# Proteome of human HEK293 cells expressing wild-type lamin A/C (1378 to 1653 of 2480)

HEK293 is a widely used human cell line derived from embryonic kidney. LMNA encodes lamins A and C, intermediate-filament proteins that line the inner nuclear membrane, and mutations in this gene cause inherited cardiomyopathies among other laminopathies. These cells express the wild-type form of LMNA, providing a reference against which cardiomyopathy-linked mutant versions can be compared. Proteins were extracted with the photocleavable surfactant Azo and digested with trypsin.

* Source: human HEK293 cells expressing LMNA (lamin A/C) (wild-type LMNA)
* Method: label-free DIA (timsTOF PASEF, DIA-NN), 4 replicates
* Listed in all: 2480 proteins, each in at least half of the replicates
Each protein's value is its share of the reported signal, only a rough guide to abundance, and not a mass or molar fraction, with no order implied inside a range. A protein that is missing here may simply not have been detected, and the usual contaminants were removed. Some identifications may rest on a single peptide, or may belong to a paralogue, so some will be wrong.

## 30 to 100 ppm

| gene name | protein |
| --- | --- |
| ABI1 | Abl interactor 1 |
| ACD | Adrenocortical dysplasia protein homolog |
| ACOT7 | Cytosolic acyl coenzyme A thioester hydrolase |
| ACTA2/ACTG2 | Actin, aortic smooth muscle |
| ACTR1A | Alpha-centractin |
| ADAM17 | Disintegrin and metalloproteinase domain-containing protein 17 |
| ADSS2 | Adenylosuccinate synthetase isozyme 2 |
| AGRN | Agrin |
| AHCYL1 | S-adenosylhomocysteine hydrolase-like protein 1 |
| AHSA1 | Activator of 90 kDa heat shock protein ATPase homolog 1 |
| AIF1L | Allograft inflammatory factor 1-like |
| AIFM1 | Apoptosis-inducing factor 1, mitochondrial |
| AIMP1 | Aminoacyl tRNA synthase complex-interacting multifunctional protein 1 |
| AKAP8 | A-kinase anchor protein 8 |
| ALDH18A1 | Delta-1-pyrroline-5-carboxylate synthase |
| ALDH5A1 | Succinate-semialdehyde dehydrogenase, mitochondrial |
| ANAPC16 | Anaphase-promoting complex subunit 16 |
| ANKRD17 | Ankyrin repeat domain-containing protein 17 |
| ANXA6 | Annexin A6 |
| APEH | Acylamino-acid-releasing enzyme |
| APOO | MICOS complex subunit MIC26 |
| ARHGEF2 | Rho guanine nucleotide exchange factor 2 |
| ARPC1B | Actin-related protein 2/3 complex subunit 1B |
| ARSA | Arylsulfatase A |
| ATF1 | Cyclic AMP-dependent transcription factor ATF-1 |
| ATF7IP | Activating transcription factor 7-interacting protein 1 |
| ATP2B1 | Plasma membrane calcium-transporting ATPase 1 |
| ATP5PO | ATP synthase peripheral stalk subunit OSCP, mitochondrial |
| ATRX | Transcriptional regulator ATRX |
| BCL2L12 | Bcl-2-like protein 12 |
| BLOC1S5 | Biogenesis of lysosome-related organelles complex 1 subunit 5 |
| BMAL2 | Basic helix-loop-helix ARNT-like protein 2 |
| CACYBP | Calcyclin-binding protein |
| CAVIN1 | Caveolae-associated protein 1 |
| CBFB | Core-binding factor subunit beta |
| CBR1 | Carbonyl reductase [NADPH] 1 |
| CC2D1B | Coiled-coil and C2 domain-containing protein 1B |
| CCDC86 | Coiled-coil domain-containing protein 86 |
| CCDC9 | Coiled-coil domain-containing protein 9 |
| CDKN1B | Cyclin-dependent kinase inhibitor 1B |
| CDKN2C | Cyclin-dependent kinase 4 inhibitor C |
| CDR2 | Cerebellar degeneration-related protein 2 |
| CHD4 | Chromodomain-helicase-DNA-binding protein 4 |
| CLPP | ATP-dependent Clp protease proteolytic subunit, mitochondrial |
| CNBP | CCHC-type zinc finger nucleic acid binding protein |
| COPG1 | Coatomer subunit gamma-1 |
| COPRS | Coordinator of PRMT5 and differentiation stimulator |
| COPZ1 | Coatomer subunit zeta-1 |
| CORO1C | Coronin-1C |
| COX6C | Cytochrome c oxidase subunit 6C |
| CPNE1 | Copine-1 |
| CSNK2A1 | Casein kinase II subunit alpha |
| CTBP2/CTBP1 | C-terminal-binding protein 2 |
| CTNNBL1 | Beta-catenin-like protein 1 |
| CTNND1 | Catenin delta-1 |
| CYCS | Cytochrome c |
| DDX19A | ATP-dependent RNA helicase DDX19A |
| DKC1 | H/ACA ribonucleoprotein complex subunit DKC1 |
| DNAJA1 | DnaJ homolog subfamily A member 1 |
| DPYSL5 | Dihydropyrimidinase-related protein 5 |
| DSP | Desmoplakin |
| DSTN | Destrin |
| DUSP3 | Dual specificity protein phosphatase 3 |
| E2F4 | Transcription factor E2F4 |
| ECHS1 | Enoyl-CoA hydratase, mitochondrial |
| EDC4 | Enhancer of mRNA-decapping protein 4 |
| EIF2S2 | Eukaryotic translation initiation factor 2 subunit 2 |
| EIF3D | Eukaryotic translation initiation factor 3 subunit D |
| EIF3G | Eukaryotic translation initiation factor 3 subunit G |
| EIF3K | Eukaryotic translation initiation factor 3 subunit K |
| EIF4G1 | Eukaryotic translation initiation factor 4 gamma 1 |
| EIF4G3 | Eukaryotic translation initiation factor 4 gamma 3 |
| EIF5B | Eukaryotic translation initiation factor 5B |
| EML4 | Echinoderm microtubule-associated protein-like 4 |
| ENAH | Protein enabled homolog |
| ENO3 | Beta-enolase |
| ENOPH1 | Enolase-phosphatase E1 |
| EPPK1 | Epiplakin |
| EPRS1 | Bifunctional glutamate/proline--tRNA ligase |
| FBN2 | Fibrillin-2 |
| FKBP5 | Peptidyl-prolyl cis-trans isomerase FKBP5 |
| FTSJ3 | pre-rRNA 2'-O-ribose RNA methyltransferase FTSJ3 |
| GAA | Lysosomal alpha-glucosidase |
| GART | Trifunctional purine biosynthetic protein adenosine-3 |
| GET3 | ATPase GET3 |
| GLS | Glutaminase kidney isoform, mitochondrial |
| GMPS | GMP synthase [glutamine-hydrolyzing] |
| GOLGA5 | Golgin subfamily A member 5 |
| GPKOW | G-patch domain and KOW motifs-containing protein |
| GSKIP | GSK3B-interacting protein |
| GSN | Gelsolin |
| GTF2F1 | General transcription factor IIF subunit 1 |
| HAUS6 | HAUS augmin-like complex subunit 6 |
| HIBADH | 3-hydroxyisobutyrate dehydrogenase, mitochondrial |
| HMBS | Porphobilinogen deaminase |
| HNRNPH2 | Heterogeneous nuclear ribonucleoprotein H2 |
| HSBP1 | Heat shock factor-binding protein 1 |
| HSD17B10 | 3-hydroxyacyl-CoA dehydrogenase type-2 |
| HSD17B4 | Peroxisomal multifunctional enzyme type 2 |
| HSPA2 | Heat shock-related 70 kDa protein 2 |
| IDH3B | Isocitrate dehydrogenase [NAD] subunit beta, mitochondrial |
| ILF2 | Interleukin enhancer-binding factor 2 |
| IMPDH2 | Inosine-5'-monophosphate dehydrogenase 2 |
| ITGAV | Integrin alpha-V |
| KIF4A | Chromosome-associated kinesin KIF4A |
| KLC1 | Kinesin light chain 1 |
| KLC2 | Kinesin light chain 2 |
| KPNA6 | Importin subunit alpha-7 |
| LENG1 | Leukocyte receptor cluster member 1 |
| LGALS1 | Galectin-1 |
| LGMN | Legumain |
| LIG1 | DNA ligase 1 |
| LIMD2 | LIM domain-containing protein 2 |
| LSM12 | Protein LSM12 |
| LYSMD2 | LysM and putative peptidoglycan-binding domain-containing protein 2 |
| MBD3 | Methyl-CpG-binding domain protein 3 |
| MEAF6 | Chromatin modification-related protein MEAF6 |
| MED1 | Mediator of RNA polymerase II transcription subunit 1 |
| MED10 | Mediator of RNA polymerase II transcription subunit 10 |
| MED22 | Mediator of RNA polymerase II transcription subunit 22 |
| MIA3 | Transport and Golgi organization protein 1 homolog |
| MIER1 | Mesoderm induction early response protein 1 |
| MIER2 | Mesoderm induction early response protein 2 |
| MKI67 | Proliferation marker protein Ki-67 |
| MLST8 | Target of rapamycin complex subunit LST8 |
| MMAB | Corrinoid adenosyltransferase MMAB |
| MRPL17 | Large ribosomal subunit protein bL17m |
| MRPL19 | Large ribosomal subunit protein bL19m |
| MRPL40 | Large ribosomal subunit protein mL40 |
| MRPL41 | Large ribosomal subunit protein mL41 |
| MRPS23 | Small ribosomal subunit protein mS23 |
| MYCBP | c-Myc-binding protein |
| MZT2B | Mitotic-spindle organizing protein 2B |
| NAA10 | N-alpha-acetyltransferase 10 |
| NAA15 | N-alpha-acetyltransferase 15, NatA auxiliary subunit |
| NACAD | NAC-alpha domain-containing protein 1 |
| NAGK | N-acetyl-D-glucosamine kinase |
| NDRG1 | Protein NDRG1 |
| NDUFA2 | NADH dehydrogenase [ubiquinone] 1 alpha subcomplex subunit 2 |
| NDUFS3 | NADH dehydrogenase [ubiquinone] iron-sulfur protein 3, mitochondrial |
| NEFL | Neurofilament light polypeptide |
| NHP2 | H/ACA ribonucleoprotein complex subunit 2 |
| NHSL1 | NHS-like protein 1 |
| NIPSNAP2 | Protein NipSnap homolog 2 |
| NKAP | NF-kappa-B-activating protein |
| NOL4/NOL4L | Nucleolar protein 4 |
| NOP58 | Nucleolar protein 58 |
| NRAS/KRAS | GTPase NRas |
| NSRP1 | Nuclear speckle splicing regulatory protein 1 |
| NSUN2 | RNA cytosine C(5)-methyltransferase NSUN2 |
| NUDT9 | ADP-ribose pyrophosphatase, mitochondrial |
| NUP98 | Nuclear pore complex protein Nup98-Nup96 |
| OTUD6B | Deubiquitinase OTUD6B |
| PABIR1 | PPP2R1A-PPP2R2A-interacting phosphatase regulator 1 |
| PABIR2 | PABIR family member 2 |
| PAWR | PRKC apoptosis WT1 regulator protein |
| PBXIP1 | Pre-B-cell leukemia transcription factor-interacting protein 1 |
| PCDH17 | Protocadherin-17 |
| PCYT2 | Ethanolamine-phosphate cytidylyltransferase |
| PDCD10 | Programmed cell death protein 10 |
| PDCL3 | Phosducin-like protein 3 |
| PDLIM2 | PDZ and LIM domain protein 2 |
| PFKP | ATP-dependent 6-phosphofructokinase, platelet type |
| PITPNB | Phosphatidylinositol transfer protein beta isoform |
| PMF1 | Polyamine-modulated factor 1 |
| PML | Protein PML |
| POLR2A | DNA-directed RNA polymerase II subunit RPB1 |
| PPA2 | Inorganic pyrophosphatase 2, mitochondrial |
| PPIL4 | Peptidyl-prolyl cis-trans isomerase-like 4 |
| PPP1R1A | Protein phosphatase 1 regulatory subunit 1A |
| PRKRIP1 | PRKR-interacting protein 1 |
| PRPF40A | Pre-mRNA-processing factor 40 homolog A |
| PRPS2 | Ribose-phosphate pyrophosphokinase 2 |
| PRRC2C | Protein PRRC2C |
| PSMA3 | Proteasome subunit alpha type-3 |
| PSMA6 | Proteasome subunit alpha type-6 |
| PSMD1 | 26S proteasome non-ATPase regulatory subunit 1 |
| PSMD13 | 26S proteasome non-ATPase regulatory subunit 13 |
| PTBP2 | Polypyrimidine tract-binding protein 2 |
| PTK7 | Inactive tyrosine-protein kinase 7 |
| PUM1 | Pumilio homolog 1 |
| PURB | Transcriptional regulator protein Pur-beta |
| PYGO2 | Pygopus homolog 2 |
| Q6ZSR9 | Uncharacterized protein FLJ45252 |
| QKI | KH domain-containing RNA-binding protein QKI |
| RAB14 | Ras-related protein Rab-14 |
| RAB18 | Ras-related protein Rab-18 |
| RAB3GAP1 | Rab3 GTPase-activating protein catalytic subunit |
| RACK1 | Small ribosomal subunit protein RACK1 |
| RALA/RALB | Ras-related protein Ral-A |
| RANBP2 | E3 SUMO-protein ligase RanBP2 |
| RARS1 | Arginine--tRNA ligase, cytoplasmic |
| RBM38 | RNA-binding protein 38 |
| RBM39 | RNA-binding protein 39 |
| REEP5 | Receptor expression-enhancing protein 5 |
| RNF11 | RING finger protein 11 |
| RNF20 | E3 ubiquitin-protein ligase BRE1A |
| RNH1 | Ribonuclease inhibitor |
| RNPEP | Aminopeptidase B |
| RPL36 | Large ribosomal subunit protein eL36 |
| RPL38 | Large ribosomal subunit protein eL38 |
| RPL7L1 | Ribosomal protein uL30-like |
| RPS13 | Small ribosomal subunit protein uS15 |
| RPS2 | Small ribosomal subunit protein uS5 |
| RTN1 | Reticulon-1 |
| RYBP | RING1 and YY1-binding protein |
| SAE1 | SUMO-activating enzyme subunit 1 |
| SART3 | Spliceosome associated factor 3, U4/U6 recycling protein |
| SCAF8 | SR-related and CTD-associated factor 8 |
| SDF2L1 | Stromal cell-derived factor 2-like protein 1 |
| SDHB | Succinate dehydrogenase [ubiquinone] iron-sulfur subunit, mitochondrial |
| SEC13 | Protein SEC13 homolog |
| SEC31A | Protein transport protein Sec31A |
| SEPTIN6 | Septin-6 |
| SH3BGRL2 | SH3 domain-binding glutamic acid-rich-like protein 2 |
| SH3GLB1 | Endophilin-B1 |
| SLC39A6 | Zinc transporter ZIP6 |
| SMC1A | Structural maintenance of chromosomes protein 1A |
| SMC4 | Structural maintenance of chromosomes protein 4 |
| SMN1 | Survival motor neuron protein |
| SNAPC5 | snRNA-activating protein complex subunit 5 |
| SNRPC | U1 small nuclear ribonucleoprotein C |
| SNW1 | SNW domain-containing protein 1 |
| SRFBP1 | Serum response factor-binding protein 1 |
| SSB | Lupus La protein |
| SSU72 | RNA polymerase II subunit A C-terminal domain phosphatase SSU72 |
| STAU1 | Double-stranded RNA-binding protein Staufen homolog 1 |
| STK26 | Serine/threonine-protein kinase 26 |
| STK4 | Serine/threonine-protein kinase 4 |
| STX8 | Syntaxin-8 |
| SULT1A3/SULT1A4/SULT1A1/… | Sulfotransferase 1A3 |
| SUPT16H | FACT complex subunit SPT16 |
| SYF2 | Pre-mRNA-splicing factor SYF2 |
| TAF15 | TATA-binding protein-associated factor 2N |
| TAF7 | Transcription initiation factor TFIID subunit 7 |
| TCERG1 | Transcription elongation regulator 1 |
| TECR | Very-long-chain enoyl-CoA reductase |
| THOC7 | THO complex subunit 7 |
| TJP2 | Tight junction protein 2 |
| TMOD1 | Tropomodulin-1 |
| TOM1L2 | TOM1-like protein 2 |
| TOMM22 | Mitochondrial import receptor subunit TOM22 homolog |
| TOP2A | DNA topoisomerase 2-alpha |
| TOR1AIP1 | Torsin-1A-interacting protein 1 |
| TPP2 | Tripeptidyl-peptidase 2 |
| TPPP3 | Tubulin polymerization-promoting protein family member 3 |
| TRA2A | Transformer-2 protein homolog alpha |
| TRAPPC3 | Trafficking protein particle complex subunit 3 |
| TSC22D2 | TSC22 domain family protein 2 |
| TSC22D3 | TSC22 domain family protein 3 |
| TSC22D4 | TSC22 domain family protein 4 |
| TTYH3 | Protein tweety homolog 3 |
| U2AF2 | Splicing factor U2AF 65 kDa subunit |
| UBAP1 | Ubiquitin-associated protein 1 |
| UBFD1 | Ubiquitin domain-containing protein UBFD1 |
| UBTF | Nucleolar transcription factor 1 |
| UFC1 | Ubiquitin-fold modifier-conjugating enzyme 1 |
| UNC45A | Protein unc-45 homolog A |
| UNK | RING finger protein unkempt homolog |
| USP10 | Ubiquitin carboxyl-terminal hydrolase 10 |
| VAPA | Vesicle-associated membrane protein-associated protein A |
| VARS1 | Valine--tRNA ligase |
| WARS1 | Tryptophan--tRNA ligase, cytoplasmic |
| WBP4 | WW domain-binding protein 4 |
| WDR18 | WD repeat-containing protein 18 |
| WSCD2 | Sialate:O-sulfotransferase 2 |
| XPO1 | Exportin-1 |
| YARS1 | Tyrosine--tRNA ligase, cytoplasmic |
| ZC3H8 | Zinc finger CCCH domain-containing protein 8 |
| ZC3HAV1 | Zinc finger CCCH-type antiviral protein 1 |
| ZCCHC9 | Zinc finger CCHC domain-containing protein 9 |
| ZFP91 | E3 ubiquitin-protein ligase ZFP91 |
| ZNF24 | Zinc finger protein 24 |
| ZNF326 | DBIRD complex subunit ZNF326 |
| ZNF629 | Zinc finger protein 629 |
| ZNF830 | Zinc finger protein 830 |